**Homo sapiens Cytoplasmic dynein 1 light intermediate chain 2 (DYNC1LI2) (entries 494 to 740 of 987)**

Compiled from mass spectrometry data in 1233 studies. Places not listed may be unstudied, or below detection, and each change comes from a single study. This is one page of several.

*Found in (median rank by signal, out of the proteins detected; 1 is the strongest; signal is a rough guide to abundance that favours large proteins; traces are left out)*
- HMEC-1 cells [#1500 of 3300 (1 study)]
- iPSC-derived macrophages [#1800 of 5300 (3 studies, 1200 to 1800)]
- 143B cells [#1700 of 4500 (1 study)]
- HEK293 Flp-In cells [#2300 of 8400 (1 study)]
- mammary xenograft tumor (Homo sapiens with Mus musculus) [#2300 of 8100 (1 study)]
- NCH82 cells [#1300 of 2600 (1 study)]
- LP-1 cells [#2300 of 8100 (1 study)]
- UMRC-2 cells [#1300 of 2400 (1 study)]
- SEM cells [#2300 of 8100 (1 study)]
- nasal epithelium ALI culture (Homo sapiens with Severe acute respiratory syndrome coronavirus 2) [#1700 of 4300 (1 study)]
- HK-2 cells (Homo sapiens with Severe acute respiratory syndrome coronavirus 2) [#1700 of 4300 (1 study)]
- pancreatic tumor epithelium [#1500 of 3200 (1 study)]
- pancreatic tumor stroma [#1100 of 1900 (1 study)]
- Patu-T cells [#1400 of 2800 (1 study)]
- carotid artery [#1200 of 2200 (1 study)]
- tumor interstitial fluid [#1200 of 2200 (1 study)]
- esophageal epithelium [#1300 of 2500 (1 study)]
- HPAF-II cells [#1400 of 2700 (3 studies, 810 to 1400)]
- skin tumor [#2100 of 6500 (1 study)]
- cortical plate [#1300 of 2600 (1 study)]
- cancer cell lines [#2200 of 6900 (2 studies, 1600 to 2800)]
- PL45 cells [#1300 of 2500 (1 study)]
- epithelium overlying fibroblastic foci [#1300 of 2500 (1 study)]
- RD cells (Homo sapiens with Enterovirus A71) [#1300 of 2600 (1 study)]
- NCI-H660 cells [#2600 of 9500 (1 study)]
- liver spheroids [#2000 of 5900 (1 study)]
- C3A cells [#1500 of 3400 (1 study)]
- LNCaP cells [#1900 of 5000 (8 studies, middle half 1600 to 2200)]
- exocrine pancreas parenchyma [#1300 of 2500 (1 study)]
- SK-BR-3 cells [#2000 of 5700 (2 studies, 1000 to 3000)]
- T47D cells [#1800 of 4800 (7 studies, 1500 to 2700)]
- breast tumor [#1700 of 4100 (7 studies, 830 to 3000)]
- melanoma [#2300 of 7300 (3 studies, 590 to 2800)]
- myocardium [#2100 of 6000 (1 study)]
- Huh7 cells [#2300 of 7400 (9 studies, middle half 1700 to 3200)]
- hepatocyte-like cells [#1500 of 3300 (1 study)]
- PeTa cells [#1600 of 3700 (1 study)]
- HPDE cells [#1300 of 2500 (1 study)]
- NLF cells [#1600 of 3600 (1 study)]
- carotid atherosclerotic plaque [#1500 of 3000 (2 studies, 760 to 2200)]
- iPS cells [#1700 of 3800 (4 studies, 1300 to 1800)]
- microglia [#2300 of 7200 (1 study)]
- MO3.13 cells [#1300 of 2400 (2 studies, 790 to 1900)]
- SK-HEP-1 cells [#1600 of 3600 (1 study)]
- cardiac microtissue [#1600 of 3300 (1 study)]
- pancreas [#1400 of 2600 (5 studies, 1200 to 2100)]
- H9 embryonic stem cells [#1800 of 4600 (1 study)]
- anus [#1400 of 2600 (1 study)]
- brainstem organoids [#1500 of 3000 (1 study)]
- OVSAHO cells [#1900 of 5000 (1 study)]
- heart [#1800 of 4200 (3 studies, 1100 to 2500)]
- VCaP cells [#2200 of 6300 (2 studies, 2100 to 2300)]
- craniopharyngioma [#1700 of 3600 (1 study)]
- HD-MB03 cells [#1800 of 4300 (2 studies, 1500 to 2100)]
- HEK293T cells [#2100 of 5600 (36 studies, middle half 1900 to 2500)]
- CFPAC-1 cells [#1300 of 2300 (1 study)]
- OE19 cells [#1600 of 3200 (1 study)]
- iPSC-derived midbrain progenitor cells [#2300 of 6700 (1 study)]
- kidney cortex [#1900 of 4600 (2 studies, 1700 to 2100)]
- SK-N-BE(2) cells [#2300 of 6600 (2 studies, 1800 to 2800)]
- pluripotent stem cells [#2100 of 5600 (1 study)]
- PANC-1 and stellate cell co-culture [#1300 of 2200 (1 study)]
- IMR-32 cells [#1600 of 3200 (1 study)]
- perirhinal cortex [#2000 of 4900 (1 study)]
- pheochromocytoma cells [#1700 of 3600 (1 study)]
- JSQ-3 cells [#1600 of 3300 (1 study)]
- OCI-Ly1 cells [#2500 of 7900 (1 study)]
- JJN-3 cells [#2600 of 8400 (1 study)]
- SK-N-BE(2)-C cells [#1900 of 4700 (1 study)]
- Expi293F cells [#1700 of 3400 (1 study)]
- RT-112 cells [#1400 of 2600 (2 studies, 1200 to 1700)]
- pericytes [#2300 of 6500 (1 study)]
- SiHa cells (Homo sapiens with Human papillomavirus type 16) [#1800 of 3900 (1 study)]
- transplanted colon organoids [#2000 of 4700 (1 study)]
- myospheres [#1400 of 2500 (1 study)]
- articular chondrocytes [#2400 of 7200 (1 study)]
- cultured adipocytes [#2200 of 6000 (1 study)]
- NCI-H1650 cells [#1700 of 3300 (1 study)]
- HBEC3-KT cells [#1900 of 4600 (1 study)]
- urine [#1400 of 2300 (1 study)]
- NALM-6 cells [#2600 of 8100 (1 study)]
- intestine [#1300 of 2200 (1 study)]
- nasal mucosa [#1800 of 4000 (1 study)]
- HSMM-C3 cells [#1900 of 4100 (1 study)]
- LUHMES cells [#2000 of 4700 (2 studies, 1300 to 2700)]
- MFM223 and MDA-MB-231 cells [#2400 of 6900 (1 study)]
- appendix [#1300 of 2000 (1 study)]
- H1688 cells [#1400 of 2200 (1 study)]
- bronchoalveolar lavage fluid [#2000 of 4600 (1 study)]
- ECRF24 cells [#1700 of 3300 (1 study)]
- pericytes (Homo sapiens with Human immunodeficiency virus 1 with Severe acute respiratory syndrome coronavirus 2) [#2400 of 6500 (1 study)]
- diffuse intrinsic pontine glioma cells [#1700 of 3300 (1 study)]
- bile duct [#2000 of 4600 (1 study)]
- air-liquid interface bronchial epithelial cultures (Homo sapiens with Rhinovirus C) [#1300 of 1900 (1 study)]
- OE33 cells [#2000 of 4600 (2 studies, 1700 to 2300)]
- ventricular zone [#1500 of 2600 (1 study)]
- soleus muscle [#2000 of 4700 (2 studies, 1700 to 2300)]
- HMC3 cells [#2700 of 8100 (2 studies, 1900 to 3400)]
- SUIT-2 cells [#1500 of 2500 (1 study)]
- epidermal keratinocytes [#1500 of 2600 (2 studies, 810 to 2200)]
- 22Rv1 cells [#2200 of 5200 (7 studies, 1200 to 2400)]
- pericytes (Homo sapiens with Severe acute respiratory syndrome coronavirus 2) [#2400 of 6500 (1 study)]
- EOL-1 cells [#2300 of 5900 (1 study)]
- epidermis of skin equivalent [#1800 of 3700 (1 study)]
- glioblastoma stem cells [#1800 of 3400 (1 study)]
- SQ20B cells [#1700 of 3200 (1 study)]
- muscle-tendon tissue [#1700 of 3000 (1 study)]
- KMS-34 cells [#2100 of 4700 (1 study)]
- metastatic tumor [#1400 of 2100 (1 study)]
- proximal tubular epithelial cells [#2400 of 6400 (1 study)]
- ACHN cells [#1800 of 3400 (1 study)]
- BE(2)-C cells [#2300 of 5400 (2 studies, 2100 to 2400)]
- WaGa cells (Homo sapiens with Merkel cell polyomavirus) [#2000 of 4200 (1 study)]
- MDA-MB-231-LM2 cells [#2300 of 5600 (1 study)]
- small airway [#1600 of 2600 (1 study)]
- primary hepatocytes [#2300 of 5400 (2 studies)]
- limbal epithelial stem cells [#2000 of 4100 (1 study)]
- bone marrow stromal stem cells [#1900 of 3700 (1 study)]
- blood platelets [#2000 of 4100 (1 study)]
- HMy2.C1R cells [#2700 of 7700 (1 study)]
- skeletal muscle fibers [#1500 of 2400 (4 studies, 920 to 1800)]
- testis [#2400 of 5700 (1 study)]
- epidermis [#1500 of 2200 (2 studies, 1100 to 1800)]
- D283 Med cells [#3100 of 9600 (1 study)]
- liver [#2200 of 4900 (15 studies, middle half 2000 to 3000)]
- 293T cells (Homo sapiens with Severe acute respiratory syndrome coronavirus 2) [#2800 of 7600 (1 study)]
- SNU-423 cells [#2600 of 6600 (1 study)]
- kidney [#1900 of 3600 (6 studies, 1300 to 2300)]
- 2102Ep cells [#1800 of 3200 (1 study)]
- 293T cells [#2800 of 7600 (1 study)]
- T cells [#2100 of 4200 (4 studies, 1700 to 2600)]
- THP-1 macrophages [#2400 of 5500 (7 studies, 1300 to 2800)]
- macrophages [#2000 of 3900 (1 study)]
- ascending colon [#1500 of 2300 (1 study)]
- SCC61 cells [#1900 of 3300 (1 study)]
- Hep3B2.1-7 cells [#2600 of 6600 (1 study)]
- meninges [#1600 of 2400 (1 study)]
- A375R cells [#2500 of 5600 (1 study)]
- stratum corneum [#2000 of 3500 (1 study)]
- circulating osteoprogenitor cells [#1800 of 2900 (1 study)]
- MKL-1 cells (Homo sapiens with Merkel cell polyomavirus) [#2100 of 3900 (1 study)]
- HFF cells infected with parasites (Toxoplasma gondii with Homo sapiens) [#2100 of 4000 (1 study)]
- melanoma tumor [#1700 of 2700 (1 study)]
- HK-2 cells [#2200 of 4600 (2 studies, 2100 to 2400)]
- uterine fluid [#1600 of 2400 (1 study)]
- hepatic progenitor cells [#1900 of 3400 (1 study)]
- A375 cells [#2600 of 6000 (12 studies, middle half 2200 to 2900)]
- mature monocyte-derived dendritic cells (Homo sapiens with human herpesvirus 2) [#2100 of 3800 (1 study)]
- skeletal muscle [#1900 of 3200 (7 studies, 1400 to 2600)]
- olfactory mucosa [#1900 of 3300 (1 study)]
- iPSC-derived microglia [#2700 of 6500 (3 studies, 2000 to 3000)]
- amniotic fluid cells [#1800 of 2700 (1 study)]
- MV4-11 cells [#2800 of 7000 (4 studies, 2000 to 3300)]
- cardiac organoids [#2400 of 5200 (2 studies, 1400 to 3500)]
- SW48 cells [#2000 of 3400 (1 study)]
- HepAD38 cells [#2200 of 4400 (1 study)]
- monocyte-derived mature dendritic cells (Homo sapiens with Human alphaherpesvirus 2) [#2100 of 3900 (1 study)]
- neutrophils [#1700 of 2500 (1 study)]
- THP-1 macrophages (Homo sapiens with Vaccinia virus) [#2900 of 7200 (1 study)]
- Purkinje cells [#2000 of 3400 (1 study)]
- skin-derived mast cells [#2200 of 4100 (1 study)]
- K562 cells [#2800 of 6600 (16 studies, middle half 1900 to 3500)]
- TEX cells [#2800 of 6800 (1 study)]
- OMM2.5 cells [#2000 of 3400 (1 study)]
- prostate [#1700 of 2500 (3 studies, 1600 to 2400)]
- bone marrow plasma cells [#2300 of 4400 (2 studies, 1600 to 3000)]
- occipital artery [#2200 of 4200 (1 study)]
- MOLM-13 cells [#2700 of 5800 (3 studies, 2500 to 3800)]
- HEK293A cells [#2300 of 4400 (1 study)]
- Jurkat cells [#2800 of 6500 (14 studies, middle half 2500 to 3500)]
- neural stem cell spheroids [#1800 of 2600 (1 study)]
- HL-60 cells [#2600 of 5400 (3 studies, 2600 to 3500)]
- CD8+ CAR-T cells [#2900 of 6400 (1 study)]
- CuFi-5 cells [#2200 of 3700 (1 study)]
- CD34+ hematopoietic stem/progenitor cells [#3000 of 7000 (1 study)]
- T2 cells [#2500 of 4700 (1 study)]
- KG-1a cells [#2800 of 6000 (1 study)]
- Huh7 cells (Homo sapiens with Severe acute respiratory syndrome coronavirus 2) [#3200 of 7600 (1 study)]
- THP-1 cells (Homo sapiens with Semliki Forest virus) [#2600 of 4900 (1 study)]
- MEG-01 cells [#3200 of 7300 (2 studies, 2800 to 3500)]
- NT2-D1 cells [#2600 of 4800 (1 study)]
- ChiPS4 cells [#2300 of 3900 (1 study)]
- mobilized peripheral blood CD34+ cells [#3400 of 8300 (1 study)]
- naive T cells [#2700 of 5400 (1 study)]
- OCI-AML3 cells [#2700 of 5200 (2 studies, 2200 to 3200)]
- Caki-2 cells [#2100 of 3300 (1 study)]
- Kasumi-1 cells [#2700 of 5000 (2 studies, 2100 to 3200)]
- peripheral blood mononuclear cells [#3000 of 6300 (3 studies, 2700 to 3100)]
- OV231 cells [#3200 of 7200 (1 study)]
- induced hepatocytes [#2900 of 5900 (1 study)]
- monocyte-derived mature dendritic cells (Homo sapiens with Human alphaherpesvirus 1) [#2400 of 3900 (1 study)]
- SET-2 cells [#3000 of 5900 (1 study)]
- monocyte-derived mature dendritic cells [#2400 of 3900 (1 study)]
- tonsil [#2700 of 5000 (1 study)]
- teratoma [#2300 of 3400 (1 study)]
- H460 cells [#2700 of 4800 (2 studies, 1900 to 3500)]
- hepatocyte spheroids [#2200 of 3200 (1 study)]
- U-937 cells [#3200 of 6500 (2 studies, 2500 to 3800)]
- fibroblasts (Homo sapiens with Human betaherpesvirus 5) [#3300 of 6900 (1 study)]
- RH36 cells [#2600 of 4300 (1 study)]
- ML-2 cells [#3000 of 5800 (1 study)]
- low-grade serous ovarian cancer cells [#2300 of 3400 (1 study)]
- KG-1 cells [#3100 of 6000 (1 study)]
- MM.1S cells [#3300 of 6800 (5 studies, 1900 to 3600)]
- HPB-ALL cells [#2300 of 3200 (1 study)]
- OCI-AML2 cells [#3100 of 6100 (1 study)]
- rectal cancer [#2500 of 4000 (1 study)]
- Ramos cells [#2900 of 5400 (2 studies, 2800 to 3100)]
- memory T cells [#3000 of 5500 (1 study)]
- induced regulatory T cells [#2400 of 3500 (1 study)]
- Huh7 xenograft tumor (Homo sapiens with Mus musculus) [#2700 of 4400 (1 study)]
- QBI-293 cells [#3400 of 7000 (1 study)]
- Huh7 cells (Homo sapiens with MERS coronavirus) [#3400 of 6900 (1 study)]
- intermediate monocytes [#2600 of 4100 (1 study)]
- JeKo-1 cells [#3100 of 5500 (1 study)]
- B cells [#2900 of 4900 (2 studies, 2000 to 3800)]
- leukemic stem/progenitor cells [#3700 of 7800 (1 study)]
- T-ALL cells [#3600 of 7500 (1 study)]
- hepatocytes [#3100 of 5200 (2 studies, 2800 to 3400)]
- AMO-1 cells [#3100 of 5300 (1 study)]
- Burkitt lymphoma tumor [#3000 of 4900 (1 study)]
- PL-21 cells [#3300 of 5700 (1 study)]
- NCI-H929 cells [#4000 of 8500 (1 study)]
- RS4;11 cells [#3300 of 5800 (1 study)]
- PLB-985 cells [#3400 of 5900 (1 study)]
- blastocyst [#3300 of 5800 (1 study)]
- UT-7 cells [#3400 of 5900 (1 study)]
- CD4+ CAR-T cells [#3100 of 5100 (1 study)]
- HEL cells [#3300 of 5500 (1 study)]
- Huh7 cells (Homo sapiens with SARS coronavirus) [#3600 of 6500 (1 study)]
- peripheral blood leukemia cells [#3400 of 5800 (1 study)]
- Mono-Mac-6 cells [#3500 of 6000 (1 study)]
- OCI-AML5 cells [#3500 of 5900 (1 study)]
- CD4+CCR6+ T cells [#3300 of 5000 (1 study)]
- N/TERT-1 keratinocytes [#3900 of 6900 (1 study)]
- SD-1 cells [#3600 of 5700 (1 study)]
- NB4 cells [#3700 of 6000 (1 study)]
- MM6 cells [#3700 of 5900 (1 study)]
- MOLT-4 cells [#3800 of 6100 (1 study)]
- KBM-7 cells [#4500 of 7500 (1 study)]
- PEO1 cells [#4400 of 6300 (1 study)]
- RC-K8 cells [#5000 of 7800 (1 study)]
- AML cells [#4600 of 6600 (1 study)]

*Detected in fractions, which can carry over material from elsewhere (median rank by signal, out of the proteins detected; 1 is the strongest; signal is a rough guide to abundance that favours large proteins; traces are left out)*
- iPSC-derived cardiac fibroblast matrix, decellularized extracellular matrix [#460 of 5700 (1 study)]
- iPSC-derived motor neurons, synaptosomes [#390 of 3300 (1 study)]
- fetal cortex cerebroids, soluble ECM fraction [#380 of 2800 (1 study)]
- BEAS-2B cells, nucleus [#480 of 3600 (1 study)]